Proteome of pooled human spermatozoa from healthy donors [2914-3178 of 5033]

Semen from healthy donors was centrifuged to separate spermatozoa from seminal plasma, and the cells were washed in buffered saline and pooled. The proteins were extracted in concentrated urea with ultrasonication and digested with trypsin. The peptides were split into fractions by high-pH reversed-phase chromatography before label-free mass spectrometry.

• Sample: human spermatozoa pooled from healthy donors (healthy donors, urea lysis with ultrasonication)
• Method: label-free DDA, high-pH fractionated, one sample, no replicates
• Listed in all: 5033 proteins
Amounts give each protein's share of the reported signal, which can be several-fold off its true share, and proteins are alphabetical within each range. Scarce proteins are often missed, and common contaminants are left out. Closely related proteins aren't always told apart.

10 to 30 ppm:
• ABHD11
• ACOT9
• ACSS1
• ACTL7B
• ADAM18
• AGAP3
• AGPAT3
• AKAP7
• ALDH5A1
• ALMS1
• ANKRD17
• ANOS1
• APOL2
• ARID1B
• ARL2
• ASCC1
• ATP13A4
• ATP6AP1
• ATXN3
• AZU1
• BDH1
• BIN3
• BNIP1
• C1orf202
• C2CD5
• C6orf163
• CABIN1
• CASP8
• CCDC180
• CCDC7
• CCDC91
• CEP135
• CFAP100
• CFAP119
• CFAP69
• CFAP90
• CFAP91
• CFAP96
• CHMP2B
• CLINT1
• CLNS1A
• CLPP
• CLSTN2
• CMAS
• CNOT10
• CNOT9
• COMMD8
• COMMD9
• CPO
• CRB3
• CRYZL1
• CYBA
• CYBC1
• DBT
• DDX39B
• DDX60
• DENR
• DERL2
• DHRS1
• DHX58
• DPYSL2
• DYNLT2B
• DYRK1A
• EIF4A3
• ELP5
• EML4
• EML5
• EPS15L1
• ESRP1
• FAH
• FAIM
• FAM174A
• FAM221B
• FAM3C
• FERRY3
• FHL5
• FIBP
• FN3K
• FUT8
• FXR2
• G3BP1
• GAMT
• GDE1
• GGA2
• GIGYF2
• GIPC1
• GK3
• GLB1L
• GLIPR1L2
• GLT8D1
• GLTP
• GMFB
• GNA14
• GNG12
• GOLGA6B/GOLGA6A/GOLGA6D
• GOLM2
• GPD1
• GREB1
• GRTP1
• GSPT2
• GUK1
• H1-6
• HEATR6
• HERC2
• HERC3
• HIF1AN
• HLA-H
• HNRNPF
• HNRNPL
• HOOK2
• HOOK3
• HPS6
• HSP90AA4P
• IFT46
• IFT88
• IQCF5/IQCF2
• IQCG
• IRF3
• ISCU
• ITGAM
• ITGB2
• ITPKC
• JAGN1
• KBTBD11
• KRAS
• LIPE
• LIPI
• LPXN
• LRRC34
• LRRC37A3
• LRRIQ4
• MACROD1
• MAN2A1
• MANBA
• MAP3K4
• MAP3K7
• MAP4K4
• MAPK13
• MARCHF10
• MB
• ME1
• MFF
• MON1B
• MTDH
• NAPRT
• NCEH1
• NDUFAF4
• NDUFB5
• NEK7
• NMD3
• NNT
• NRP1
• NUDT11/NUDT10
• NUDT15
• NUDT16L1
• NUDT9
• OAS2
• OAS3
• ORM1
• ORMDL1/ORMDL2
• PDE8B
• PEBP4
• PFKFB4
• PIERCE1
• PIGS
• PIKFYVE
• PKHD1L1/CEMIP2
• PKN1
• PLOD2
• PMFBP1
• POLR1C
• PON2
• PPP1R12A
• PPP1R21
• PPP2R2D
• PRKAR2B
• PSMG1
• PTBP1
• PTPN9
• PXN
• PYCR1
• RAB19
• RAB24
• RAB3A
• RAB8B
• RABL3
• RAD50
• RANBP2
• RAPGEF6
• RASA2
• RCBTB2
• RNF123
• RP2
• RPAP1
• RPL23A
• RPS10/RPS10P5
• RPS17
• RPS25
• RRAGC/RRAGD
• RTKN
• SAT2
• SCRIB
• SCUBE1/SCUBE3
• SERBP1
• SERPINA3
• SERPINH1
• SFXN1
• SGPL1
• SH3BP4
• SHROOM2
• SIGMAR1
• SLC25A42
• SLC46A1
• SLC5A6
• SLC6A14
• SLC6A16
• SLC7A6OS
• SLC9B1
• SMPD3
• SMYD5
• SNX12
• SNX3
• SPART
• SPMIP10
• STAP2
• STK3
• STRN3
• SYK
• SYNRG
• SYTL3
• TARDBP
• TARS2
• TBCC
• TBCEL
• TBRG4
• TCF25
• TCTE1
• TMED3
• TMEM179B
• TMEM87B
• TMPRSS12
• TMSB4X
• TOP2A
• TOR1A
• TRAF6
• TRAPPC13
• TRAPPC2L
• TRAPPC9
• TXNDC16
• UBE2H
• UBL4A
• UBQLN1
• USP10
• USP19
• USP2
• USP9Y
• VPS53
• WBP2
• WDR13
• WDR62
• WNK1
• XRCC5
• XRN1
• YTHDF1
• ZNRF4